Proteins co-purifying with FLAG-tagged wild-type GATAD1 from human HEK-293 cells, compared with non-induced cells

GATAD1 is a human nuclear protein with a GATA-type zinc finger, and mutations in it are linked to dilated cardiomyopathy. Human Flp-In T-REx HEK-293 cells carrying a tetracycline-inducible BirA-FLAG-tagged wild-type GATAD1 were induced for 24 h, and the tagged protein was captured on anti-FLAG magnetic beads with its binding partners. The comparison is against the same anti-FLAG capture from non-induced cells, pooled from the GATAD1 lines, which shows proteins that stick to the beads regardless of the bait.

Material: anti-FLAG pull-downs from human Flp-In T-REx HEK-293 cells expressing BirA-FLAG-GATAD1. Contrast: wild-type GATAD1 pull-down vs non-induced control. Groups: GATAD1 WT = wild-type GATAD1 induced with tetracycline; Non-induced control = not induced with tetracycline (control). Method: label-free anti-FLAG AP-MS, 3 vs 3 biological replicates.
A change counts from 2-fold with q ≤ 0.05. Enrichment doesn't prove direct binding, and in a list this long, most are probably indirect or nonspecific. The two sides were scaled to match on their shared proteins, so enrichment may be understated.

Of 1778 proteins compared, 130 were enriched.

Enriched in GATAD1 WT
GATAD1 (GATA zinc finger domain-containing protein 1) [Q8WUU5]: 35-fold, 3/3 agree, q=4e-11; HAT1 (Histone acetyltransferase type B catalytic subunit) [O14929]: 23-fold, 3/3 agree, q=9e-09; C1QBP (Complement component 1 Q subcomponent-binding protein, mitochondrial) [Q07021]: 23-fold, 3/3 agree, q=3e-10; RBBP7 (Histone-binding protein RBBP7) [Q16576]: 12-fold, 3/3 agree, q=6e-10; RPL28 (Large ribosomal subunit protein eL28) [P46779]: 9.1-fold, 3/3 agree, q=3e-07; CHCHD2/CHCHD2P9 (Coiled-coil-helix-coiled-coil-helix domain-containing protein 2) [Q9Y6H1]: 8.2-fold, 3/3 agree, q=9e-09; TIMM21 (Mitochondrial import inner membrane translocase subunit Tim21) [Q9BVV7]: 8-fold, 3/3 agree, q=2e-06; GTF3C2 (General transcription factor 3C polypeptide 2) [Q8WUA4]: 7.3-fold, 3/3 agree, q=1e-07; ZC3HAV1 (Zinc finger CCCH-type antiviral protein 1) [Q7Z2W4]: 7.2-fold, 3/3 agree, q=9e-09; AASDHPPT (L-aminoadipate-semialdehyde dehydrogenase-phosphopantetheinyl transferase) [Q9NRN7]: 7.1-fold, 3/3 agree, q=4e-07; SIN3B (Paired amphipathic helix protein Sin3b) [O75182]: 6.4-fold, 3/3 agree, q=4e-08; PREB (Guanine nucleotide-exchange factor SEC12) [Q9HCU5]: 6.4-fold, 3/3 agree, q=3e-07; PHF12 (PHD finger protein 12) [Q96QT6]: 6.3-fold, 3/3 agree, q=4e-07; CDC5L (Cell division cycle 5-like protein) [Q99459]: 5.2-fold, 3/3 agree, q=6e-06; YME1L1 (ATP-dependent zinc metalloprotease YME1L1) [Q96TA2]: 5.2-fold, 3/3 agree, q=4e-08; USP7 (Ubiquitin carboxyl-terminal hydrolase 7) [Q93009]: 4.6-fold, 3/3 agree, q=5e-08; RPL34 (Large ribosomal subunit protein eL34) [P49207]: 4.5-fold, 3/3 agree, q=2e-06; RBBP4 (Histone-binding protein RBBP4) [Q09028]: 4.3-fold, 3/3 agree, q=2e-07.
LBR (Delta(14)-sterol reductase LBR) [Q14739]: 4.2-fold, 3/3 agree, q=1e-06; RPL18A (Large ribosomal subunit protein eL20) [Q02543]: 4.2-fold, 3/3 agree, q=2e-06; RPL18 (Large ribosomal subunit protein eL18) [Q07020]: 4.1-fold, 3/3 agree, q=2e-06; UBE2O ((E3-independent) E2 ubiquitin-conjugating enzyme) [Q9C0C9]: 3.9-fold, 3/3 agree, q=6e-08; RPL15 (Large ribosomal subunit protein eL15) [P61313]: 3.8-fold, 3/3 agree, q=2e-06; NDUFAF4 (NADH dehydrogenase [ubiquinone] 1 alpha subcomplex assembly factor 4) [Q9P032]: 3.6-fold, 2/2 agree, q=7e-05; RPL4 (Large ribosomal subunit protein uL4) [P36578]: 3.6-fold, 3/3 agree, q=1e-06; MOGS (Mannosyl-oligosaccharide glucosidase) [Q13724]: 3.6-fold, 3/3 agree, q=9e-08; EXD2 (Exonuclease 3'-5' domain-containing protein 2) [Q9NVH0]: 3.6-fold, 3/3 agree, q=5e-06; UQCRQ (Cytochrome b-c1 complex subunit 8) [O14949]: 3.5-fold, 3/3 agree, q=4e-06; RPL6 (Large ribosomal subunit protein eL6) [Q02878]: 3.5-fold, 3/3 agree, q=2e-07; MORF4L1 (Mortality factor 4-like protein 1) [Q9UBU8]: 3.5-fold, 3/3 agree, q=9e-06; RPL14 (Large ribosomal subunit protein eL14) [P50914]: 3.5-fold, 3/3 agree, q=1e-06; RBM4/RBM4B (RNA-binding protein 4) [Q9BWF3]: 3.4-fold, 3/3 agree, q=1e-05; RPL10A (Large ribosomal subunit protein uL1) [P62906]: 3.4-fold, 3/3 agree, q=1e-06; YTHDC2 (3'-5' RNA helicase YTHDC2) [Q9H6S0]: 3.4-fold, 3/3 agree, q=3e-06; DNAJB12 (DnaJ homolog subfamily B member 12) [Q9NXW2]: 3.4-fold, 3/3 agree, q=2e-05; TIMM29 (Mitochondrial import inner membrane translocase subunit Tim29) [Q9BSF4]: 3.4-fold, 3/3 agree, q=6e-06.
RPL13 (Large ribosomal subunit protein eL13) [P26373]: 3.3-fold, 3/3 agree, q=2e-06; RPL30 (Large ribosomal subunit protein eL30) [P62888]: 3.2-fold, 3/3 agree, q=7e-05; DNAJA1 (DnaJ homolog subfamily A member 1) [P31689]: 3.2-fold, 3/3 agree, q=1e-07; DHX30 (ATP-dependent RNA helicase DHX30) [Q7L2E3]: 3.2-fold, 3/3 agree, q=9e-06; SIN3A (Paired amphipathic helix protein Sin3a) [Q96ST3]: 3.1-fold, 3/3 agree, q=5e-06; RPL8 (Large ribosomal subunit protein uL2) [P62917]: 3.1-fold, 3/3 agree, q=1e-06; HNRNPF (Heterogeneous nuclear ribonucleoprotein F) [P52597]: 3.1-fold, 3/3 agree, q=2e-06; KRI1 (Protein KRI1 homolog) [Q8N9T8]: 3.1-fold, 3/3 agree, q=0.0002; STAU1 (Double-stranded RNA-binding protein Staufen homolog 1) [O95793]: 3.1-fold, 3/3 agree, q=0.0004; TMX3 (Protein disulfide-isomerase TMX3) [Q96JJ7]: 3-fold, 3/3 agree, q=0.0002; RPL7 (Large ribosomal subunit protein uL30) [P18124]: 3-fold, 3/3 agree, q=7e-06; MRPL17 (Large ribosomal subunit protein bL17m) [Q9NRX2]: 3-fold, 3/3 agree, q=9e-06; RBFOX2 (RNA binding protein fox-1 homolog 2) [O43251]: 2.9-fold, 3/3 agree, q=9e-06; RPL13A/RPL13AP3 (Large ribosomal subunit protein uL13) [P40429]: 2.9-fold, 3/3 agree, q=1e-05; QPCTL (Glutaminyl-peptide cyclotransferase-like protein) [Q9NXS2]: 2.8-fold, 3/3 agree, q=3e-06; RPS6 (Small ribosomal subunit protein eS6) [P62753]: 2.8-fold, 3/3 agree, q=1e-06; EMSY (BRCA2-interacting transcriptional repressor EMSY) [Q7Z589]: 2.8-fold, 3/3 agree, q=3e-05; DNAJA2 (DnaJ homolog subfamily A member 2) [O60884]: 2.8-fold, 3/3 agree, q=1e-05.
TIMM17B (Mitochondrial import inner membrane translocase subunit Tim17-B) [O60830]: 2.8-fold, 3/3 agree, q=4e-05; RPN1 (Dolichyl-diphosphooligosaccharide--protein glycosyltransferase subunit 1) [P04843]: 2.7-fold, 3/3 agree, q=3e-07; RPL36 (Large ribosomal subunit protein eL36) [Q9Y3U8]: 2.7-fold, 3/3 agree, q=0.0003; KIAA1671 (Uncharacterized protein KIAA1671) [Q9BY89]: 2.7-fold, 3/3 agree, q=5e-05; CDC20 (Cell division cycle protein 20 homolog) [Q12834]: 2.7-fold, 3/3 agree, q=6e-06; RPL27 (Large ribosomal subunit protein eL27) [P61353]: 2.7-fold, 3/3 agree, q=7e-05; GTF3C1 (General transcription factor 3C polypeptide 1) [Q12789]: 2.6-fold, 3/3 agree, q=1e-06; NOC2L (Nucleolar complex protein 2 homolog) [Q9Y3T9]: 2.6-fold, 3/3 agree, q=6e-05; MTA2 (Metastasis-associated protein MTA2) [O94776]: 2.6-fold, 3/3 agree, q=8e-07; YTHDF2 (YTH domain-containing family protein 2) [Q9Y5A9]: 2.5-fold, 3/3 agree, q=2e-06; WDR6 (tRNA (34-2'-O)-methyltransferase regulator WDR6) [Q9NNW5]: 2.5-fold, 3/3 agree, q=6e-05; NPM3 (Nucleoplasmin-3) [O75607]: 2.5-fold, 3/3 agree, q=0.001; SLC2A1 (Solute carrier family 2, facilitated glucose transporter member 1) [P11166]: 2.5-fold, 3/3 agree, q=6e-06; SEC61B (Protein transport protein Sec61 subunit beta) [P60468]: 2.5-fold, 3/3 agree, q=4e-05; RPL7A (Large ribosomal subunit protein eL8) [P62424]: 2.5-fold, 3/3 agree, q=2e-06; SFXN4 (Sideroflexin-4) [Q6P4A7]: 2.5-fold, 3/3 agree, q=5e-05; MSI1 (RNA-binding protein Musashi homolog 1) [O43347]: 2.5-fold, 3/3 agree, q=5e-05; AFG3L2 (Mitochondrial inner membrane m-AAA protease component AFG3L2) [Q9Y4W6]: 2.4-fold, 3/3 agree, q=1e-05.
DNAJA3 (DnaJ homolog subfamily A member 3, mitochondrial) [Q96EY1]: 2.4-fold, 3/3 agree, q=8e-06; RPS15A (Small ribosomal subunit protein uS8) [P62244]: 2.4-fold, 3/3 agree, q=2e-06; RMDN3 (Regulator of microtubule dynamics protein 3) [Q96TC7]: 2.4-fold, 3/3 agree, q=0.0002; RRP1B (Ribosomal RNA processing protein 1 homolog B) [Q14684]: 2.4-fold, 3/3 agree, q=5e-05; TMEM165 (Putative divalent cation/proton antiporter TMEM165) [Q9HC07]: 2.3-fold, 3/3 agree, q=0.0002; COX6A1 (Cytochrome c oxidase subunit 6A1, mitochondrial) [P12074]: 2.3-fold, 3/3 agree, q=0.0004; SLC25A13 (Electrogenic aspartate/glutamate antiporter SLC25A13, mitochondrial) [Q9UJS0]: 2.3-fold, 3/3 agree, q=2e-06; U2AF1 (Splicing factor U2AF 35 kDa subunit) [Q01081]: 2.3-fold, 3/3 agree, q=0.0002; TOMM20 (Mitochondrial import receptor subunit TOM20 homolog) [Q15388]: 2.3-fold, 3/3 agree, q=2e-05; SLC16A1 (Monocarboxylate transporter 1) [P53985]: 2.3-fold, 3/3 agree, q=2e-06; MYBBP1A (Myb-binding protein 1A) [Q9BQG0]: 2.3-fold, 3/3 agree, q=3e-06; DHCR24 (Delta(24)-sterol reductase) [Q15392]: 2.3-fold, 3/3 agree, q=0.0003; PTDSS1 (Phosphatidylserine synthase 1) [P48651]: 2.3-fold, 3/3 agree, q=0.0001; NSUN2 (RNA cytosine C(5)-methyltransferase NSUN2) [Q08J23]: 2.3-fold, 3/3 agree, q=6e-06; RPLP0/RPLP0P6 (Large ribosomal subunit protein uL10) [P05388]: 2.3-fold, 3/3 agree, q=6e-06; HDAC2 (Histone deacetylase 2) [Q92769]: 2.3-fold, 3/3 agree, q=1e-06; ATP5MK (ATP synthase F(0) complex subunit k, mitochondrial) [Q96IX5]: 2.2-fold, 2/2 agree, q=0.0002; HNRNPM (Heterogeneous nuclear ribonucleoprotein M) [P52272]: 2.2-fold, 3/3 agree, q=3e-05.
MTA3 (Metastasis-associated protein MTA3) [Q9BTC8]: 2.2-fold, 3/3 agree, q=8e-05; ERAL1 (GTPase Era, mitochondrial) [O75616]: 2.2-fold, 3/3 agree, q=0.0008; SSR1 (Translocon-associated protein subunit alpha) [P43307]: 2.2-fold, 3/3 agree, q=0.002; MRPS17 (Small ribosomal subunit protein uS17m) [Q9Y2R5]: 2.2-fold, 3/3 agree, q=4e-05; XIAP (E3 ubiquitin-protein ligase XIAP) [P98170]: 2.2-fold, 3/3 agree, q=0.005; RPL24 (Large ribosomal subunit protein eL24) [P83731]: 2.2-fold, 3/3 agree, q=2e-06; TBL2 (Transducin beta-like protein 2) [Q9Y4P3]: 2.2-fold, 3/3 agree, q=0.0002; TECR (Very-long-chain enoyl-CoA reductase) [Q9NZ01]: 2.2-fold, 3/3 agree, q=3e-05; RBM14 (RNA-binding protein 14) [Q96PK6]: 2.2-fold, 3/3 agree, q=0.0001; RPS8 (Small ribosomal subunit protein eS8) [P62241]: 2.2-fold, 3/3 agree, q=2e-06; HP1BP3 (Heterochromatin protein 1-binding protein 3) [Q5SSJ5]: 2.2-fold, 3/3 agree, q=5e-05; MATR3 (Matrin-3) [P43243]: 2.2-fold, 3/3 agree, q=0.0002; SARS2 (Serine--tRNA ligase, mitochondrial) [Q9NP81]: 2.2-fold, 3/3 agree, q=9e-05; ATP5MG (ATP synthase F(0) complex subunit g, mitochondrial) [O75964]: 2.1-fold, 3/3 agree, q=5e-05; DDX47 (Probable ATP-dependent RNA helicase DDX47) [Q9H0S4]: 2.1-fold, 3/3 agree, q=0.0006; MAIP1 (m-AAA protease-interacting protein 1, mitochondrial) [Q8WWC4]: 2.1-fold, 3/3 agree, q=0.0007; RPL19 (Large ribosomal subunit protein eL19) [P84098]: 2.1-fold, 3/3 agree, q=3e-05; RPL32 (Large ribosomal subunit protein eL32) [P62910]: 2.1-fold, 3/3 agree, q=2e-05.
CMSS1 (Protein CMSS1) [Q9BQ75]: 2.1-fold, 3/3 agree, q=0.001; LPCAT1 (Lysophosphatidylcholine acyltransferase 1) [Q8NF37]: 2.1-fold, 3/3 agree, q=0.0003; MTA1 (Metastasis-associated protein MTA1) [Q13330]: 2.1-fold, 3/3 agree, q=3e-06; RPLP2 (Large ribosomal subunit protein P2) [P05387]: 2.1-fold, 3/3 agree, q=2e-05; ATP5MF (ATP synthase F(0) complex subunit f, mitochondrial) [P56134]: 2.1-fold, 3/3 agree, q=4e-05; TIMM50 (Mitochondrial import inner membrane translocase subunit TIM50) [Q3ZCQ8]: 2.1-fold, 3/3 agree, q=2e-06; RPL3 (Large ribosomal subunit protein uL3) [P39023]: 2.1-fold, 3/3 agree, q=2e-06; TARS2 (Threonine--tRNA ligase, mitochondrial) [Q9BW92]: 2.1-fold, 3/3 agree, q=0.0002; RPS13 (Small ribosomal subunit protein uS15) [P62277]: 2.1-fold, 3/3 agree, q=2e-06; FAF2 (FAS-associated factor 2) [Q96CS3]: 2.1-fold, 3/3 agree, q=7e-06; IGF2BP3 (Insulin-like growth factor 2 mRNA-binding protein 3) [O00425]: 2.1-fold, 3/3 agree, q=0.0001; BSG (Basigin) [P35613]: 2-fold, 3/3 agree, q=8e-06; RPS9 (Small ribosomal subunit protein uS4) [P46781]: 2-fold, 3/3 agree, q=8e-06; NOP16 (Nucleolar protein 16) [Q9Y3C1]: 2-fold, 3/3 agree, q=0.002; MRPS2 (Small ribosomal subunit protein uS2m) [Q9Y399]: 2-fold, 3/3 agree, q=0.0002; GRN (Progranulin) [P28799]: 2-fold, 3/3 agree, q=0.0002; RPTOR (Regulatory-associated protein of mTOR) [Q8N122]: 2-fold, 3/3 agree, q=0.0002; DDX18 (ATP-dependent RNA helicase DDX18) [Q9NVP1]: 2-fold, 3/3 agree, q=0.0006.
DPM1 (Dolichol-phosphate mannosyltransferase subunit 1) [O60762]: 2-fold, 3/3 agree, q=1e-05; SLC25A1 (Tricarboxylate transport protein, mitochondrial) [P53007]: 2-fold, 3/3 agree, q=1e-05.

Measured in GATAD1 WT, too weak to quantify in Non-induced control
B3GALT6 (Beta-1,3-galactosyltransferase 6) [Q96L58]: 3/3 replicates; KDM5A (Lysine-specific demethylase 5A) [P29375]: 3/3 replicates.

Besides the bait, the enriched proteins include SIN3B, PHF12 and KDM5A, which are parts of a SIN3B-containing chromatin regulator complex that GATAD1 is known to join. HAT1 and its histone chaperone partner RBBP7 are also strongly enriched. Many large-subunit ribosomal proteins and several mitochondrial proteins rise modestly, which may reflect overexpression of the bait or nonspecific co-purification and not direct binding.